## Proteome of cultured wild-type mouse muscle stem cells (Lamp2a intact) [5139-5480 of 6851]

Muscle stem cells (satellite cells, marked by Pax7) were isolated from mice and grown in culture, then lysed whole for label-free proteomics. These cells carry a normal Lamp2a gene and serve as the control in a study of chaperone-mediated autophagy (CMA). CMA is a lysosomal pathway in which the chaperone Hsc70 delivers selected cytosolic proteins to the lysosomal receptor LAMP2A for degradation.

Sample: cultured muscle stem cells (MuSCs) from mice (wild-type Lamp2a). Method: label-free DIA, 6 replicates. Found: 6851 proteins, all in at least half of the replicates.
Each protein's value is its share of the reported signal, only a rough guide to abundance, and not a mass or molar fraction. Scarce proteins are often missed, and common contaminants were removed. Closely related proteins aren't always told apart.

gene name	protein name	share (ppm)	detected in
Rab9a	Ras-related protein Rab-9A	9.9	6/6
Tent4b	Terminal nucleotidyltransferase 4B	9.9	6/6
Gpn3	GPN-loop GTPase 3	9.9	6/6
Kif18b	Kinesin-like protein KIF18B	9.9	6/6
Atg9a	Autophagy-related protein 9A	9.9	6/6
Evl	Ena/VASP-like protein	9.9	6/6
Zfx	Zinc finger X-chromosomal protein	9.8	6/6
Ankrd54	Ankyrin repeat domain-containing protein 54	9.8	6/6
Ccdc9b	Coiled-coil domain-containing protein 9B	9.8	6/6
Capn6	Calpain-6	9.8	6/6
Cdk8	Cyclin-dependent kinase 8	9.8	6/6
Cdkal1	Threonylcarbamoyladenosine tRNA methylthiotransferase	9.8	6/6
Polk	DNA polymerase kappa	9.8	6/6
Tmem259	Membralin	9.8	6/6
Ap3m2	AP-3 complex subunit mu-2	9.8	6/6
Farp1	FERM, ARHGEF and pleckstrin domain-containing protein 1	9.8	6/6
Idi1	Isopentenyl-diphosphate Delta-isomerase 1	9.8	6/6
Dnaja4	DnaJ homolog subfamily A member 4	9.8	6/6
Taf2	Transcription initiation factor TFIID subunit 2	9.8	6/6
Yrdc	Threonylcarbamoyl-AMP synthase	9.8	6/6
Ten1	CST complex subunit TEN1	9.8	6/6
Fkbp11	Peptidyl-prolyl cis-trans isomerase FKBP11	9.8	6/6
Oxnad1	Oxidoreductase NAD-binding domain-containing protein 1	9.8	6/6
Lmod1	Leiomodin-1	9.8	6/6
Sirt5	NAD-dependent protein deacylase sirtuin-5, mitochondrial	9.8	6/6
Cenpc	Centromere protein C	9.7	6/6
Slc25a13	Electrogenic aspartate/glutamate antiporter SLC25A13, mitochondrial	9.7	6/6
Wdr7	WD repeat-containing protein 7	9.7	6/6
Cdc37l1	Hsp90 co-chaperone Cdc37-like 1	9.7	6/6
Cetn3	Centrin-3	9.7	6/6
Tcf7l1	Transcription factor 7-like 1	9.7	6/6
C1qtnf3	Complement C1q tumor necrosis factor-related protein 3	9.7	6/6
Tbx15	T-box transcription factor TBX15	9.7	6/6
Hps6	BLOC-2 complex member HPS6	9.7	6/6
Mettl9	Protein-L-histidine N-pros-methyltransferase	9.7	6/6
Arhgap10	Rho GTPase-activating protein 10	9.7	6/6
Rad54l2	Helicase ARIP4	9.7	6/6
Q8VCE4	Uncharacterized protein C9orf40 homolog	9.6	6/6
Hsdl2	Hydroxysteroid dehydrogenase-like protein 2	9.6	6/6
Actr6	Actin-related protein 6	9.6	6/6
Ablim2	Actin-binding LIM protein 2	9.6	6/6
Sugp2	SURP and G-patch domain-containing protein 2	9.6	6/6
Ell	RNA polymerase II elongation factor ELL	9.6	6/6
Niban1	Protein Niban 1	9.6	6/6
Commd1	COMM domain-containing protein 1	9.6	6/6
Cask	Peripheral plasma membrane protein CASK	9.6	6/6
Sumf2	Inactive C-alpha-formylglycine-generating enzyme 2	9.6	6/6
Atg2a	Autophagy-related protein 2 homolog A	9.6	6/6
Glt8d1	Glycosyltransferase 8 domain-containing protein 1	9.6	6/6
Eya1/Eya4	Protein phosphatase EYA1	9.6	6/6
Kmt2a	Histone-lysine N-methyltransferase 2A	9.6	6/6
Sh3bp1	SH3 domain-binding protein 1	9.6	6/6
Rbsn	Rabenosyn-5	9.6	6/6
Ercc4	DNA repair endonuclease XPF	9.6	6/6
Gemin6	Gem-associated protein 6	9.6	6/6
Txndc15	Thioredoxin domain-containing protein 15	9.6	6/6
Pfkfb2	6-phosphofructo-2-kinase/fructose-2,6-bisphosphatase 2	9.6	6/6
Stk4	Serine/threonine-protein kinase 4	9.6	6/6
Msantd2	Myb/SANT-like DNA-binding domain-containing protein 2	9.6	6/6
Samd4a	Protein Smaug homolog 1	9.6	6/6
Ring1	E3 ubiquitin-protein ligase RING1	9.6	6/6
Cnpy4	Protein canopy homolog 4	9.6	6/6
Notch3	Neurogenic locus notch homolog protein 3	9.5	6/6
Lpin1	Phosphatidate phosphatase LPIN1	9.5	6/6
Chmp6	Charged multivesicular body protein 6	9.5	6/6
Mipep	Mitochondrial intermediate peptidase	9.5	6/6
Rabac1	Prenylated Rab acceptor protein 1	9.5	6/6
Pdcd2l	Programmed cell death protein 2-like	9.5	6/6
Nckipsd	NCK-interacting protein with SH3 domain	9.5	6/6
Pik3r1	Phosphatidylinositol 3-kinase regulatory subunit alpha	9.5	6/6
Prkaa2	5'-AMP-activated protein kinase catalytic subunit alpha-2	9.5	6/6
Abcc4	ATP-binding cassette sub-family C member 4	9.5	6/6
Fam193a	Protein FAM193A	9.5	6/6
Nfx1	Transcriptional repressor NF-X1	9.5	6/6
Scd2	Stearoyl-CoA desaturase 2	9.5	6/6
Vcan	Versican core protein	9.5	6/6
Crtc2	CREB-regulated transcription coactivator 2	9.5	6/6
Slc38a1	Sodium-coupled neutral amino acid symporter 1	9.5	6/6
Hsdl1	Inactive hydroxysteroid dehydrogenase-like protein 1	9.4	6/6
Cnot6	CCR4-NOT transcription complex subunit 6	9.4	6/6
Ciao3	Cytosolic iron-sulfur assembly component 3	9.4	6/6
Spsb2	SPRY domain-containing SOCS box protein 2	9.4	6/6
Sco2	Protein SCO2 homolog, mitochondrial	9.4	6/6
Golga4	Golgin subfamily A member 4	9.4	6/6
Gosr2	Golgi SNAP receptor complex member 2	9.4	6/6
Ap4e1	AP-4 complex subunit epsilon-1	9.4	6/6
Stard3nl	STARD3 N-terminal-like protein	9.4	6/6
Sgo1	Shugoshin 1	9.4	6/6
Mmp2	72 kDa type IV collagenase	9.4	6/6
Miga2	Mitoguardin 2	9.4	6/6
Mtmr14	Phosphatidylinositol-3,5-bisphosphate 3-phosphatase MTMR14	9.4	6/6
Smad5	Mothers against decapentaplegic homolog 5	9.4	6/6
Pde4dip	Myomegalin	9.4	6/6
Ndufaf3	NADH dehydrogenase [ubiquinone] 1 alpha subcomplex assembly factor 3	9.4	6/6
Mettl3	N(6)-adenosine-methyltransferase catalytic subunit METTL3	9.3	6/6
Haus5	HAUS augmin-like complex subunit 5	9.3	6/6
Dock5	Dedicator of cytokinesis protein 5	9.3	6/6
Trim26	Tripartite motif-containing protein 26	9.3	6/6
Rere	Arginine-glutamic acid dipeptide repeats protein	9.3	5/6
Ptcd1	Pentatricopeptide repeat-containing protein 1, mitochondrial	9.3	6/6
Pop7	Ribonuclease P protein subunit p20	9.3	6/6
Pan3	PAN2-PAN3 deadenylation complex subunit Pan3	9.3	6/6
Map2	Microtubule-associated protein 2	9.3	6/6
Aplp2	Amyloid beta precursor like protein 2	9.3	6/6
Dync2i1	Cytoplasmic dynein 2 intermediate chain 1	9.3	6/6
Ccne1	G1/S-specific cyclin-E1	9.3	6/6
Ilrun	Protein ILRUN	9.3	6/6
Tbck	TBC domain-containing protein kinase-like protein	9.3	6/6
Ndfip1	NEDD4 family-interacting protein 1	9.3	6/6
Tsen2	tRNA-splicing endonuclease subunit Sen2	9.3	6/6
Hdhd3	Haloacid dehalogenase-like hydrolase domain-containing protein 3	9.3	6/6
Ssh3	Protein phosphatase Slingshot homolog 3	9.3	6/6
Fhip1a	FHF complex subunit HOOK-interacting protein 1A	9.3	6/6
Katnal1	Katanin p60 ATPase-containing subunit A-like 1	9.3	6/6
Ephb2	Ephrin type-B receptor 2	9.3	6/6
Ikbkb	Inhibitor of nuclear factor kappa-B kinase subunit beta	9.3	6/6
Scarf2	Scavenger receptor class F member 2	9.3	6/6
Timp2	Metalloproteinase inhibitor 2	9.2	6/6
Cdk2ap1	Cyclin-dependent kinase 2-associated protein 1	9.2	6/6
Guf1	Translation factor Guf1, mitochondrial	9.2	6/6
Eif2ak2	Interferon-induced, double-stranded RNA-activated protein kinase	9.2	6/6
Atpaf1	ATP synthase mitochondrial F1 complex assembly factor 1	9.2	6/6
Zer1	Protein zer-1 homolog	9.2	6/6
Ahr	Aryl hydrocarbon receptor	9.2	6/6
Marf1	Meiosis regulator and mRNA stability factor 1	9.2	6/6
Pon2	Serum paraoxonase/arylesterase 2	9.2	6/6
Mtmr1	Phosphatidylinositol-3-phosphate phosphatase MTMR1	9.2	6/6
Rhbdd1	Rhomboid-related protein 4	9.2	6/6
Znf592	Zinc finger protein 592	9.2	6/6
Pja2	E3 ubiquitin-protein ligase Praja-2	9.2	6/6
Gabpb1	GA-binding protein subunit beta-1	9.2	6/6
Ift25	Intraflagellar transport protein 25 homolog	9.2	6/6
Tyw1	S-adenosyl-L-methionine-dependent tRNA 4-demethylwyosine synthase TYW1	9.2	6/6
Retreg2	Reticulophagy regulator 2	9.2	6/6
Zmiz1	Zinc finger MIZ domain-containing protein 1	9.2	6/6
Ptpmt1	Phosphatidylglycerophosphatase and protein-tyrosine phosphatase 1	9.2	6/6
Ccnl1	Cyclin-L1	9.2	6/6
Q80WR5	UPF0688 protein C1orf174 homolog	9.1	6/6
Opa3	Optic atrophy 3 protein homolog	9.1	6/6
Ocrl	Inositol polyphosphate 5-phosphatase OCRL	9.1	6/6
Gng5	Guanine nucleotide-binding protein G(I)/G(S)/G(O) subunit gamma-5	9.1	6/6
Selenos	Selenoprotein S	9.1	6/6
Fcgrt	IgG receptor FcRn large subunit p51	9.1	6/6
Rce1	CAAX prenyl protease 2	9.1	6/6
Cnpy3	Protein canopy homolog 3	9.1	6/6
Ext2	Exostosin-2	9.1	6/6
Slc25a46	Mitochondrial outer membrane protein SLC25A46	9.1	6/6
Trabd	TraB domain-containing protein	9.1	6/6
Mocs3	Adenylyltransferase and sulfurtransferase MOCS3	9.1	6/6
Paxip1	PAX-interacting protein 1	9.1	6/6
Apobec3	DNA dC->dU-editing enzyme APOBEC-3	9.1	6/6
Ttc12	Tetratricopeptide repeat protein 12	9.1	6/6
Rogdi	Protein rogdi homolog	9.1	6/6
Cdc42ep5	Cdc42 effector protein 5	9.1	6/6
Tmem131	Transmembrane protein 131	9.1	6/6
Ptk2b	Protein-tyrosine kinase 2-beta	9.1	6/6
Tiam2	Rho guanine nucleotide exchange factor TIAM2	9	6/6
Cdk19/Cdk8	Cyclin-dependent kinase 19	9	6/6
Dzip3	E3 ubiquitin-protein ligase DZIP3	9	6/6
Tnrc6a	Trinucleotide repeat-containing gene 6A protein	9	6/6
Sox8	Transcription factor SOX-8	9	6/6
Srd5a3	Polyprenal reductase	9	6/6
Mbd1	Methyl-CpG-binding domain protein 1	9	6/6
Six4	Homeobox protein SIX4	9	6/6
Kat14	Cysteine-rich protein 2-binding protein	9	6/6
Gsdmd	Gasdermin-D	9	6/6
Stk17b	Serine/threonine-protein kinase 17B	9	6/6
Fbxo7	F-box only protein 7	9	6/6
Aars2	Alanine--tRNA ligase, mitochondrial	9	6/6
Vps33a	Vacuolar protein sorting-associated protein 33A	9	6/6
Lrif1	Ligand-dependent nuclear receptor-interacting factor 1	9	6/6
Appl2	DCC-interacting protein 13-beta	9	6/6
Pex39	Peroxisomal biogenesis factor 39	9	6/6
Erbb2	Receptor tyrosine-protein kinase erbB-2	8.9	6/6
Med7	Mediator of RNA polymerase II transcription subunit 7	8.9	6/6
Agpat2	1-acyl-sn-glycerol-3-phosphate acyltransferase beta	8.9	6/6
Exoc5	Exocyst complex component 5	8.9	6/6
Plxna2	Plexin-A2	8.9	6/6
Foxp1	Forkhead box protein P1	8.9	6/6
Nadk2	NAD kinase 2, mitochondrial	8.9	6/6
Nat9	Alpha/beta-tubulin-N-acetyltransferase 9	8.9	6/6
Mpc2	Mitochondrial pyruvate carrier 2	8.9	6/6
Cdh11	Cadherin-11	8.9	6/6
Coq6	Ubiquinone biosynthesis monooxygenase COQ6, mitochondrial	8.9	6/6
Cenpb	Major centromere autoantigen B	8.9	6/6
Ddx59	Probable ATP-dependent RNA helicase DDX59	8.9	6/6
Pik3r2	Phosphatidylinositol 3-kinase regulatory subunit beta	8.9	6/6
Mettl2	tRNA N(3)-cytidine methyltransferase METTL2	8.9	6/6
Max	Protein max	8.9	6/6
Rp2	Protein XRP2	8.9	6/6
Tfe3	Transcription factor E3	8.9	6/6
Asb3	Ankyrin repeat and SOCS box protein 3	8.9	6/6
Arl2bp	ADP-ribosylation factor-like protein 2-binding protein	8.8	6/6
Gm2a	Ganglioside GM2 activator	8.8	6/6
Pgm2l1	Glucose 1,6-bisphosphate synthase	8.8	6/6
Cbx2	Chromobox protein homolog 2	8.8	6/6
Hmg20b	SWI/SNF-related matrix-associated actin-dependent regulator of chromatin subfamily E member 1-related	8.8	6/6
Palm	Paralemmin-1	8.8	6/6
Tpd52l1	Tumor protein D53	8.8	6/6
Sec11c	Signal peptidase complex catalytic subunit SEC11C	8.8	6/6
Bcat1	Branched-chain-amino-acid aminotransferase, cytosolic	8.8	6/6
Mtbp	Mdm2-binding protein	8.8	6/6
Tspyl1	Testis-specific Y-encoded-like protein 1	8.8	6/6
Tmed5	Transmembrane emp24 domain-containing protein 5	8.8	6/6
Polr3c	DNA-directed RNA polymerase III subunit RPC3	8.8	6/6
Evi5	Ecotropic viral integration site 5 protein	8.8	6/6
Rfx3	Transcription factor RFX3	8.8	6/6
Klhl13	Kelch-like protein 13	8.8	6/6
Zdhhc5	Palmitoyltransferase ZDHHC5	8.8	6/6
Brf1	Transcription factor IIIB 90 kDa subunit	8.8	6/6
Elf2	ETS-related transcription factor Elf-2	8.8	6/6
Sort1	Sortilin	8.8	6/6
Nabp2	SOSS complex subunit B1	8.8	6/6
Epb41	Protein 4.1	8.8	6/6
Pald1	Paladin	8.7	6/6
Sirt1	NAD-dependent protein deacetylase sirtuin-1	8.7	6/6
Tmem147	BOS complex subunit TMEM147	8.7	6/6
Tpcn1	Two pore calcium channel protein 1	8.7	6/6
Limd2	LIM domain-containing protein 2	8.7	6/6
Apbb1ip	Amyloid beta A4 precursor protein-binding family B member 1-interacting protein	8.7	6/6
Zbtb11	Zinc finger and BTB domain-containing protein 11	8.7	6/6
Tecpr1	Tectonin beta-propeller repeat-containing protein 1	8.7	6/6
Ankrd11	Ankyrin repeat domain-containing protein 11	8.7	6/6
Gas1	Growth arrest-specific protein 1	8.7	6/6
Snx30	Sorting nexin-30	8.7	6/6
Vps28	Vacuolar protein sorting-associated protein 28 homolog	8.7	6/6
Hjurp	Holliday junction recognition protein	8.7	6/6
Rnf220	E3 ubiquitin-protein ligase Rnf220	8.7	6/6
Ttk	Dual specificity protein kinase TTK	8.7	6/6
Auts2	Autism susceptibility gene 2 protein homolog	8.7	6/6
Tbc1d24	TBC1 domain family member 24	8.7	6/6
Faap100	Fanconi anemia core complex-associated protein 100	8.7	6/6
Jcad	Junctional cadherin 5-associated protein	8.7	6/6
Col9a1	Collagen alpha-1(IX) chain	8.7	6/6
Meak7	MTOR-associated protein MEAK7	8.7	6/6
Ppp6r2	Serine/threonine-protein phosphatase 6 regulatory subunit 2	8.7	6/6
Actr8	Actin-related protein 8	8.6	6/6
Ccdc174	Coiled-coil domain-containing protein 174	8.6	6/6
Spag5	Sperm-associated antigen 5	8.6	6/6
Thnsl1	Threonine synthase-like 1	8.6	6/6
Furin	Furin	8.6	6/6
Gmeb2	Glucocorticoid modulatory element-binding protein 2	8.6	6/6
Jmjd1c	Probable JmjC domain-containing histone demethylation protein 2C	8.6	6/6
Mrps17	Small ribosomal subunit protein uS17m	8.6	6/6
Dnajc5	DnaJ homolog subfamily C member 5	8.6	6/6
Pinx1	PIN2/TERF1-interacting telomerase inhibitor 1	8.6	6/6
C1d	Nuclear nucleic acid-binding protein C1D	8.6	6/6
Bend3	BEN domain-containing protein 3	8.6	6/6
Lrsam1	E3 ubiquitin-protein ligase LRSAM1	8.6	6/6
Ammecr1l	AMMECR1-like protein	8.6	6/6
Xpo6	Exportin-6	8.6	6/6
Eif4e3	Eukaryotic translation initiation factor 4E type 3	8.6	6/6
D17h6s53e	Uncharacterized protein C6orf47 homolog	8.6	6/6
Creld1	Protein disulfide isomerase Creld1	8.6	6/6
Timmdc1	Complex I assembly factor TIMMDC1, mitochondrial	8.6	6/6
Med29	Mediator of RNA polymerase II transcription subunit 29	8.6	6/6
F2r	Proteinase-activated receptor 1	8.6	6/6
Camk2a	Calcium/calmodulin-dependent protein kinase type II subunit alpha	8.6	6/6
Cir1	Corepressor interacting with RBPJ 1	8.6	6/6
Frmd6	FERM domain-containing protein 6	8.6	6/6
Gid8	Glucose-induced degradation protein 8 homolog	8.6	6/6
Nrp1	Neuropilin-1	8.6	6/6
Sts	Steryl-sulfatase	8.6	6/6
Aven	Cell death regulator Aven	8.5	6/6
Enpp4	Bis(5'-adenosyl)-triphosphatase enpp4	8.5	6/6
Pole2	DNA polymerase epsilon subunit 2	8.5	6/6
Pxk	PX domain-containing protein kinase-like protein	8.5	6/6
Cbx8	Chromobox protein homolog 8	8.5	6/6
Aldh5a1	Succinate-semialdehyde dehydrogenase, mitochondrial	8.5	5/6
Ifrd1	Interferon-related developmental regulator 1	8.5	6/6
Fbxl12	F-box/LRR-repeat protein 12	8.5	6/6
Dera	Deoxyribose-phosphate aldolase	8.5	6/6
Ndrg2	Protein NDRG2	8.5	6/6
Rbm4b	RNA-binding protein 4B	8.5	6/6
Vwa8	von Willebrand factor A domain-containing protein 8	8.5	6/6
Ikbip	Inhibitor of nuclear factor kappa-B kinase-interacting protein	8.5	6/6
Prkab2	5'-AMP-activated protein kinase subunit beta-2	8.5	6/6
Specc1	Cytospin-B	8.5	6/6
Plcd3	1-phosphatidylinositol 4,5-bisphosphate phosphodiesterase delta-3	8.5	6/6
Rmc1	Regulator of MON1-CCZ1 complex	8.4	6/6
Dtl	Denticleless protein homolog	8.4	6/6
Gfod2	Glucose-fructose oxidoreductase domain-containing protein 2	8.4	6/6
Irak1	Interleukin-1 receptor-associated kinase 1	8.4	6/6
Cep97	Centrosomal protein of 97 kDa	8.4	6/6
Dnmbp	Dynamin-binding protein	8.4	6/6
Nsd3	Histone-lysine N-methyltransferase NSD3	8.4	6/6
Tubgcp6	Gamma-tubulin complex component 6	8.4	6/6
Uck2	Uridine-cytidine kinase 2	8.4	6/6
Clptm1l	Lipid scramblase CLPTM1L	8.4	6/6
Maf1	Repressor of RNA polymerase III transcription MAF1 homolog	8.4	6/6
Alkbh6	Probable RNA/DNA demethylase ALKBH6	8.4	6/6
Cog2	Conserved oligomeric Golgi complex subunit 2	8.4	6/6
Impa2	Inositol monophosphatase 2	8.4	6/6
Dync2i2	Cytoplasmic dynein 2 intermediate chain 2	8.4	6/6
Ralb	Ras-related protein Ral-B	8.4	6/6
Copz2	Coatomer subunit zeta-2	8.4	6/6
Micall1	MICAL-like protein 1	8.4	6/6
Rgs17	Regulator of G-protein signaling 17	8.4	6/6
Elp6	Elongator complex protein 6	8.3	6/6
Med13	Mediator of RNA polymerase II transcription subunit 13	8.3	6/6
Fam171a2	Protein FAM171A2	8.3	6/6
Cog8	Conserved oligomeric Golgi complex subunit 8	8.3	6/6
Smarcd1	SWI/SNF-related matrix-associated actin-dependent regulator of chromatin subfamily D member 1	8.3	6/6
Nudt12	NAD-capped RNA hydrolase NUDT12	8.3	6/6
Gopc	Golgi-associated PDZ and coiled-coil motif-containing protein	8.3	6/6
Actr5	Actin-related protein 5	8.3	6/6
Iqcj-Schip1/Schip1	IQCJ-SCHIP1 readthrough transcript protein	8.3	6/6
Polr1d	DNA-directed RNA polymerases I and III subunit RPAC2	8.3	6/6
Stx18	Syntaxin-18	8.3	6/6
Cenpt	Centromere protein T	8.3	6/6
Gle1	mRNA export factor GLE1	8.3	6/6
Cenpv	Centromere protein V	8.3	6/6
Ube2w	Ubiquitin-conjugating enzyme E2 W	8.2	6/6
B4galt1	Beta-1,4-galactosyltransferase 1	8.2	6/6
Abhd17b	Alpha/beta hydrolase domain-containing protein 17B	8.2	6/6
Lrch1	Leucine-rich repeat and calponin homology domain-containing protein 1	8.2	6/6
Fastkd2	FAST kinase domain-containing protein 2, mitochondrial	8.2	6/6
Prr14	Proline-rich protein 14	8.2	6/6
Sra1	Steroid receptor RNA activator 1	8.2	6/6
Atf6	Cyclic AMP-dependent transcription factor ATF-6 alpha	8.2	6/6
Popdc1	Popeye domain-containing protein 1	8.2	6/6
Bcl9	B-cell CLL/lymphoma 9 protein	8.2	6/6
Slc25a40	Mitochondrial glutathione transporter SLC25A40	8.2	6/6
Ibtk	Inhibitor of Bruton tyrosine kinase	8.2	6/6
Naf1	H/ACA ribonucleoprotein complex non-core subunit NAF1	8.2	6/6
Aplf	Aprataxin and PNK-like factor	8.2	6/6
Cenpi	Centromere protein I	8.2	6/6
Dolk	Dolichol kinase	8.2	6/6
Ecm1	Extracellular matrix protein 1	8.2	6/6
Ctu1	Cytoplasmic tRNA 2-thiolation protein 1	8.1	6/6
Chchd6	MICOS complex subunit Mic25	8.1	6/6
Cep85	Centrosomal protein of 85 kDa	8.1	6/6
Pja1	E3 ubiquitin-protein ligase Praja-1	8.1	6/6
Znf687	Zinc finger protein 687	8.1	6/6
L2hgdh	L-2-hydroxyglutarate dehydrogenase, mitochondrial	8.1	6/6
Mrpl57	Large ribosomal subunit protein mL63	8.1	6/6
Itpkc	Inositol-trisphosphate 3-kinase C	8.1	6/6
Rpusd4	Pseudouridylate synthase RPUSD4, mitochondrial	8.1	6/6
Mylk	Myosin light chain kinase, smooth muscle	8.1	6/6
Prpf40b	Pre-mRNA-processing factor 40 homolog B	8.1	6/6
Phf21a	PHD finger protein 21A	8.1	6/6
Mib1	E3 ubiquitin-protein ligase MIB1	8.1	6/6